== Bile acids in peripheral serum of healthy adult human living liver donors ==

Peripheral venous blood was drawn during surgery from healthy adults donating part of their liver for living-donor transplantation. These donors serve as normal controls in a study of primary sclerosing cholangitis, a chronic disease that inflames and scars the bile ducts. Bile acids are made in the liver from cholesterol, conjugated to glycine or taurine, and secreted into bile. Gut bacteria convert them into secondary forms such as deoxycholic and lithocholic acid, and most are reabsorbed and returned to the liver through the portal blood.

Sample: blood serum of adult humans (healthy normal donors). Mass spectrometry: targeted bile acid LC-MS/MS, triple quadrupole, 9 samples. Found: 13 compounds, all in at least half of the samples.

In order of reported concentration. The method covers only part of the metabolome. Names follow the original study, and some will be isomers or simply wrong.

1. Glycochenodeoxycholic acid
2. Glycocholic acid
3. Taurocholic acid — detected in 8 of 9
4. Glycodeoxycholic acid
5. Taurochenodeoxycholic acid
6. Taurodeoxycholic acid — detected in 7 of 9
7. Deoxycholic acid — detected in 8 of 9
8. Glycoursodeoxycholic acid
9. Cholic acid — detected in 6 of 9
10. Ursodeoxycholic acid — detected in 8 of 9
11. Glycolithocholic acid — detected in 6 of 9
12. Tauroursodeoxycholic acid — detected in 6 of 9
13. Taurolithocholic acid — detected in 6 of 9

Glycine conjugates of chenodeoxycholic and cholic acid lead the list, and conjugated bile acids as a whole far exceed the free forms. The bacterially derived deoxycholic acid is well represented in its glycine, taurine and free forms, while lithocholic acid conjugates are minor. Blood was taken in the operating room from donors under anaesthesia, so the profile may differ from routine outpatient samples.